# MTPN Myotrophin, Homo sapiens (entries 1 to 267 of 1069)

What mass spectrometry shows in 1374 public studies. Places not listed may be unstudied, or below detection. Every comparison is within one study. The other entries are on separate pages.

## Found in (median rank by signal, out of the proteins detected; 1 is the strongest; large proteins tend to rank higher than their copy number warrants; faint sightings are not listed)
telencephalic organoids [#41 of 5900 (1 study)]
QH cells [#81 of 3500 (1 study)]
double-positive cells [#120 of 5800 (1 study)]
NLF cells [#100 of 3600 (1 study)]
neurons [#130 of 5800 (1 study)]
SK-N-BE(2)-C cells [#150 of 4700 (1 study)]
mobilized peripheral blood CD34+ cells [#230 of 8300 (1 study)]
colon cancer cells [#220 of 6100 (1 study)]
platelets [#170 of 3100 (7 studies, 50 to 1700)]
leukemic stem/progenitor cells [#260 of 7800 (1 study)]
endothelial colony forming cells [#280 of 8300 (1 study)]
CD34+ hematopoietic stem/progenitor cells [#280 of 7000 (1 study)]
HEK293T cells (Homo sapiens with Severe acute respiratory syndrome coronavirus 2) [#250 of 5200 (1 study)]
monocyte-derived mature dendritic cells (Homo sapiens with Human alphaherpesvirus 2) [#220 of 3900 (1 study)]
skin organoid epidermis [#290 of 7100 (1 study)]
WM239A cells [#300 of 7200 (1 study)]
HUVEC-CS cells [#280 of 5900 (1 study)]
mature monocyte-derived dendritic cells (Homo sapiens with human herpesvirus 2) [#230 of 3800 (1 study)]
monocyte-derived mature dendritic cells (Homo sapiens with Human alphaherpesvirus 1) [#240 of 3900 (1 study)]
lymphoma cell lines [#370 of 9100 (1 study)]
SKM-1 cells [#300 of 6000 (1 study)]
mature monocyte-derived dendritic cells (Homo sapiens with human herpesvirus 1) [#240 of 3800 (1 study)]
HEK293 Flp-In cells [#360 of 8400 (1 study)]
BT40 cells [#270 of 4600 (1 study)]
2-cell embryo [#310 of 6100 (1 study)]
medulla oblongata [#220 of 2900 (1 study)]
pancreatic cancer cell lines [#250 of 3500 (1 study)]
KURAMOCHI cells [#300 of 5100 (1 study)]
IMR-32 cells [#240 of 3200 (1 study)]
tumor interstitial fluid [#200 of 2200 (1 study)]
blood outgrowth endothelial cells [#390 of 8300 (1 study)]
mature monocyte-derived dendritic cells [#270 of 3800 (1 study)]
Flp-In 293 cells [#380 of 7700 (1 study)]
cardiac endothelial cells [#400 of 8400 (1 study)]
teratoma [#260 of 3400 (1 study)]
monocyte-derived mature dendritic cells [#280 of 3900 (1 study)]
liver endothelial cells [#420 of 8400 (1 study)]
pancreatic ductal adenocarcinoma xenograft (Homo sapiens with Mus musculus) [#250 of 2800 (1 study)]
SK-N-SH cells (Homo sapiens with Severe acute respiratory syndrome coronavirus 2) [#320 of 4600 (1 study)]
SEM cells [#430 of 8100 (1 study)]
dental pulp stem cells [#320 of 4400 (1 study)]
SK-MEL-239 cells [#330 of 4700 (1 study)]
endometrium [#300 of 4000 (1 study)]
lung endothelial cells [#450 of 8500 (1 study)]
kidney endothelial cells [#450 of 8500 (1 study)]
LM3 cells [#350 of 5300 (1 study)]
HMEC-1 cells [#280 of 3300 (1 study)]
high-grade glioma [#290 of 3500 (2 studies, 230 to 350)]
brain endothelial cells [#460 of 8500 (1 study)]
SH-SY5Y cells [#420 of 7100 (15 studies, middle half 340 to 1300)]
organotypic epidermis [#410 of 6700 (1 study)]
HMy2.C1R cells [#450 of 7700 (1 study)]
naive B cells [#290 of 3300 (2 studies, 240 to 350)]
germinal vesicle oocytes [#400 of 6000 (1 study)]
NBL-S cells [#320 of 3900 (1 study)]
Jurkat cells [#400 of 5900 (18 studies, middle half 310 to 590)]
MD55A3 cells [#460 of 7700 (1 study)]
RS4;11 cells [#400 of 5800 (1 study)]
HFF-1 cells (Homo sapiens with Monkeypox virus) [#290 of 3000 (1 study)]
meibomian gland carcinoma cells [#330 of 3800 (1 study)]
iPSC-derived dopaminergic neurons [#500 of 8800 (1 study)]
memory T cells [#400 of 5500 (1 study)]
BxPC-3 cells [#310 of 3300 (3 studies, 310 to 620)]
Mono-Mac-6 cells [#420 of 6000 (1 study)]
WM989-A6-G3 cells [#92 of 280 (1 study)]
SU-DIPGXIII cells [#280 of 2600 (1 study)]
glioblastoma tumor [#310 of 3100 (1 study)]
hippocampus [#360 of 4100 (3 studies, 350 to 860)]
neural retina [#160 of 810 (1 study)]
NCI-H1650 cells [#320 of 3300 (1 study)]
PANC-1 and stellate cell co-culture [#260 of 2200 (1 study)]
bone marrow mesenchymal progenitor cells [#330 of 3500 (1 study)]
colorectal cancer organoids [#450 of 6200 (3 studies, 190 to 1300)]
left ventricle myocardium [#300 of 2700 (1 study)]
KGN cells [#370 of 4100 (3 studies, 180 to 500)]
choroid plexus organoids [#460 of 6300 (1 study)]
mammary xenograft tumor (Homo sapiens with Mus musculus) [#520 of 8100 (1 study)]
LN-18 cells [#280 of 2300 (1 study)]
Hs68 cells [#200 of 1200 (1 study)]
T-ALL cells [#400 of 4800 (2 studies, 140 to 670)]
cultured adipocytes [#450 of 6000 (1 study)]
epidermis of skin equivalent [#360 of 3700 (1 study)]
femoral artery [#360 of 3600 (1 study)]
gingival crevicular fluid [#180 of 880 (1 study)]
A549-ACE2 cells (Homo sapiens with Severe acute respiratory syndrome-related coronavirus) [#450 of 5700 (1 study)]
A549-ACE2 cells [#450 of 5700 (3 studies, 440 to 4100)]
right ventricle myocardium [#310 of 2600 (1 study)]
prostate cancer cells [#510 of 7100 (3 studies, 360 to 4400)]
OPM-2 cells [#550 of 8100 (1 study)]
peripheral blood leukocytes [#390 of 4100 (1 study)]
MM6 cells [#470 of 5900 (1 study)]
red blood cells [#170 of 760 (5 studies, 98 to 270)]
A549-ACE2 cells (Homo sapiens with Severe acute respiratory syndrome coronavirus 2) [#460 of 5700 (3 studies, 410 to 3900)]
KARPAS-45 cells [#360 of 3400 (1 study)]
THP-1 cells (Homo sapiens with Mycobacterium marinum) [#340 of 3100 (1 study)]
ALL-SIL cells [#360 of 3300 (1 study)]
U-87 MG cells [#540 of 7400 (3 studies, 300 to 1000)]
OCI-AML2 cells [#450 of 5200 (2 studies, 400 to 510)]
ACHN cells [#370 of 3400 (1 study)]
PL-21 cells [#480 of 5700 (1 study)]
ME-1 cells [#480 of 5800 (1 study)]
coronary artery smooth muscle cells [#380 of 3600 (2 studies, 330 to 440)]
LNCaP AI cells [#530 of 6700 (1 study)]
HSB-2 cells [#380 of 3300 (1 study)]
iPSC-derived myoblasts [#500 of 5700 (1 study)]
Panc-1 cells [#500 of 5600 (8 studies, middle half 440 to 830)]
BeWo b30 cells [#420 of 4000 (1 study)]
naive T cells [#490 of 5400 (1 study)]
temporal lobe [#410 of 3800 (1 study)]
gingival crevicular fluid (Homo sapiens with microbial community) [#330 of 2500 (1 study)]
mesenchymal stem cells [#530 of 6300 (3 studies, 430 to 690)]
medulloblastoma [#590 of 7700 (2 studies, 520 to 670)]
P12-ICHIKAWA cells [#390 of 3300 (1 study)]
cardiac organoids [#490 of 5200 (2 studies, 460 to 530)]
SK-MEL-2 cells [#550 of 6600 (1 study)]
A375R cells [#510 of 5600 (1 study)]
B cells [#370 of 2900 (3 studies, 220 to 3900)]
OCI-AML3 cells [#450 of 4300 (3 studies, 310 to 560)]
circulating osteoprogenitor cells [#370 of 2900 (1 study)]
EBC-1 cells [#490 of 5000 (2 studies, 360 to 610)]
patient-derived glioblastoma cells [#450 of 4100 (1 study)]
OMM2.5 cells [#410 of 3400 (1 study)]
myoblasts (Homo sapiens with Zika virus) [#410 of 3300 (1 study)]
Kasumi-1 cells [#480 of 4500 (3 studies, 370 to 700)]
neural progenitor cells [#540 of 5700 (5 studies, 160 to 2300)]
MOLT-16 cells [#420 of 3400 (1 study)]
synovial fibroblasts [#460 of 4100 (2 studies, 250 to 670)]
SUP-T1 cells [#370 of 2700 (2 studies, 240 to 510)]
articular chondrocytes [#620 of 7200 (1 study)]
LOUCY cells [#440 of 3600 (1 study)]
blood platelets [#370 of 2600 (4 studies, 110 to 850)]
Caki-1 cells [#340 of 2200 (3 studies, 300 to 720)]
NB4 cells [#510 of 4900 (2 studies, 440 to 590)]
ES-2 cells [#510 of 4800 (1 study)]
SK-BR-3 cells [#550 of 5600 (3 studies, 160 to 1600)]
subcutaneous adipose tissue [#460 of 3900 (3 studies, 380 to 2000)]
blastocyst [#560 of 5800 (1 study)]
thymus [#410 of 3100 (1 study)]
monocyte-derived dendritic cells [#340 of 2100 (1 study)]
skeletal muscle interstitial fluid [#150 of 380 (1 study)]
ECRF24 cells [#440 of 3300 (1 study)]
chronic lymphocytic leukemia cells [#470 of 3800 (3 studies, 460 to 2500)]
medulloblastoma tumor [#690 of 8300 (1 study)]
SD-1 cells [#580 of 5700 (1 study)]
U251 cells [#560 of 5400 (3 studies, 400 to 900)]
THP-1 macrophages [#530 of 4800 (9 studies, middle half 490 to 830)]
LGG275 astrocytoma cells [#560 of 5300 (1 study)]
tonsil [#460 of 3600 (2 studies, 460 to 470)]
MM.1S cells [#580 of 5600 (8 studies, middle half 420 to 1300)]
tear fluid and conjunctival cells [#260 of 1100 (1 study)]
bronchial epithelial cells (Homo sapiens with Severe acute respiratory syndrome-related coronavirus) [#580 of 5400 (1 study)]
anterior lens capsule [#580 of 5500 (1 study)]
UT-7 cells [#610 of 5900 (1 study)]
KG-1 cells [#620 of 6000 (1 study)]
HepaRG cells [#370 of 2200 (3 studies, 360 to 1100)]
monocytes [#430 of 2900 (4 studies, 260 to 1000)]
hTERT RPE-1 cells [#680 of 7100 (3 studies, 450 to 1700)]
CD4+CCR6+ T cells [#570 of 5000 (1 study)]
MNT-1 cells [#610 of 5800 (2 studies, 250 to 970)]
IMR-90 cells [#700 of 7500 (1 study)]
soleus muscle [#620 of 5800 (1 study)]
RCC4 cells [#650 of 6300 (1 study)]
HEL92.1.7 cells [#630 of 5800 (1 study)]
bone marrow [#510 of 3800 (2 studies, 460 to 560)]
ML-2 cells [#630 of 5800 (1 study)]
OVSAHO cells [#590 of 5000 (1 study)]
KMS-34 cells [#570 of 4700 (1 study)]
PLB-985 cells [#650 of 5900 (1 study)]
Huh7 xenograft tumor (Homo sapiens with Mus musculus) [#560 of 4400 (1 study)]
GAMG cells [#710 of 7000 (2 studies, 610 to 810)]
SaOS-2 cells [#620 of 5400 (2 studies, 260 to 990)]
aortic valve [#530 of 3800 (1 study)]
dermal interstitial fluid [#310 of 1300 (1 study)]
SeAx cells [#500 of 3500 (1 study)]
Caki-2 cells [#490 of 3300 (1 study)]
K562 cells [#660 of 5900 (23 studies, middle half 500 to 1200)]
HEK293T cells [#620 of 5100 (44 studies, middle half 430 to 1300)]
paraganglioma [#510 of 3500 (1 study)]
iPSC-derived midbrain progenitor cells [#710 of 6700 (1 study)]
WM-266-4 cells [#430 of 2500 (1 study)]
MOLM-13 cells [#660 of 5800 (3 studies, 160 to 670)]
pancreatic cancer cells [#730 of 7000 (2 studies, 250 to 1200)]
umbilical cord blood [#410 of 2200 (1 study)]
dental pulp [#260 of 870 (1 study)]
semen [#370 of 1800 (1 study)]
umbilical vein endothelial cells [#570 of 4100 (6 studies, 180 to 850)]
786-O cells [#380 of 1900 (2 studies, 380 to 390)]
EOL-1 cells [#680 of 5900 (1 study)]
CCRF-CEM cells [#540 of 3600 (1 study)]
reticulocytes [#300 of 1200 (1 study)]
differentiated neural progenitor cells [#690 of 5900 (1 study)]
urinary bladder [#610 of 4600 (1 study)]
N/TERT keratinocytes [#620 of 4700 (1 study)]
bronchial epithelial cells (Homo sapiens with Severe acute respiratory syndrome coronavirus 2) [#660 of 5400 (1 study)]
HPNE cells [#640 of 4900 (1 study)]
occipital cortex [#560 of 3800 (1 study)]
pluripotent stem cells [#680 of 5600 (1 study)]
MV4-11 cells [#730 of 6300 (6 studies, 200 to 1900)]
AC16 cells (Homo sapiens with Severe acute respiratory syndrome coronavirus 2) [#610 of 4400 (1 study)]
OCI-AML5 cells [#710 of 5900 (1 study)]
OCI cells [#500 of 2900 (1 study)]
SK-N-SH cells (Homo sapiens with Japanese encephalitis virus) [#520 of 3200 (1 study)]
MEL202 R625G-DEG cells [#830 of 7900 (1 study)]
myoblasts [#480 of 2700 (2 studies, 370 to 600)]
neutrophils [#500 of 2900 (5 studies, 270 to 930)]
macrophages [#590 of 3900 (1 study)]
HUVEC [#760 of 6500 (5 studies, 450 to 1300)]
RPMI-8226 cells [#660 of 4900 (3 studies, 300 to 970)]
thyroid [#420 of 1900 (3 studies, 370 to 1200)]
adipose-derived stem cells [#530 of 3100 (1 study)]
PL45 cells [#480 of 2500 (1 study)]
aortic endothelial cells [#750 of 6100 (2 studies, 440 to 1100)]
H1975 cells [#530 of 3000 (1 study)]
A2780 cells [#750 of 6100 (4 studies, 560 to 1600)]
ocular surface [#390 of 1600 (1 study)]
head and neck squamous cell carcinoma tumor [#930 of 9200 (1 study)]
menstrual blood-derived mesenchymal stem cells [#350 of 1300 (1 study)]
left atrium [#710 of 5300 (1 study)]
BEAS-2B cells [#490 of 2500 (3 studies, 380 to 4200)]
PEER cells [#570 of 3400 (1 study)]
jejunal enteroids [#810 of 6700 (1 study)]
lentoid bodies [#920 of 8700 (1 study)]
spleen [#560 of 3200 (1 study)]
HFFF2 cells [#810 of 6700 (1 study)]
testicular peritubular cells [#500 of 2600 (2 studies, 450 to 550)]
jejunal enterocytes [#780 of 6200 (1 study)]
tear fluid [#520 of 2700 (6 studies, 200 to 2000)]
melanoma tumor [#520 of 2700 (1 study)]
pancreatic tumor [#720 of 5100 (4 studies, 390 to 1800)]
lens [#300 of 880 (2 studies, 94 to 500)]
SK-N-BE(2) cells [#810 of 6600 (2 studies, 500 to 1100)]
SK-N-SH cells [#580 of 3300 (1 study)]
jejunal mucosa [#810 of 6400 (1 study)]
mural thrombus [#420 of 1700 (1 study)]
Ramos cells [#680 of 4500 (5 studies, 630 to 1800)]
SIG-M5 cells [#770 of 5800 (1 study)]
iPSC-derived astrocytes (Homo sapiens with JC polyomavirus) [#880 of 7600 (1 study)]
HL-60 cells [#690 of 4600 (6 studies, 120 to 2900)]
keratinocytes [#660 of 4200 (5 studies, 280 to 3300)]
LP-1 cells [#920 of 8100 (1 study)]
SK-N-SH cells (Homo sapiens with West Nile virus) [#580 of 3200 (1 study)]
B-ALL cells [#440 of 1800 (1 study)]
peripheral blood AML blasts [#770 of 5500 (1 study)]
SNU-475 cells [#330 of 1000 (1 study)]
WPMY-1 cells [#580 of 3100 (1 study)]
KG-1a cells [#800 of 6000 (1 study)]
visceral adipose tissue [#470 of 2000 (2 studies, 400 to 540)]
cerebral organoids [#790 of 5700 (8 studies, middle half 460 to 1000)]
myotubes [#500 of 2300 (2 studies, 470 to 540)]
trophectoderm stem cells [#570 of 3000 (1 study)]
infrarenal aorta [#510 of 2300 (1 study)]
pluripotent stem cell-derived neurons [#670 of 4100 (1 study)]
dermal fibroblasts [#790 of 5700 (9 studies, middle half 480 to 1300)]
T cells [#580 of 3000 (5 studies, 120 to 870)]
MelJuSo cells [#750 of 5000 (2 studies, 340 to 1200)]
cortical neurons [#500 of 2200 (1 study)]
A375 cells [#810 of 5800 (15 studies, middle half 590 to 1100)]
HK-2 cells (Homo sapiens with Severe acute respiratory syndrome coronavirus 2) [#710 of 4300 (1 study)]
MIA PaCa-2 cells [#760 of 5000 (12 studies, middle half 630 to 1300)]
SW48 cells [#630 of 3400 (1 study)]
DKFZ-BT40 cells [#810 of 5600 (1 study)]
motor cortex [#600 of 3000 (1 study)]
OVCAR-3 cells [#930 of 7300 (3 studies, 300 to 3100)]
adrenal medulla [#530 of 2400 (1 study)]
HPB-ALL cells [#620 of 3200 (1 study)]
leukocytes [#320 of 880 (1 study)]
Huh-7 Lunet cells [#560 of 2700 (1 study)]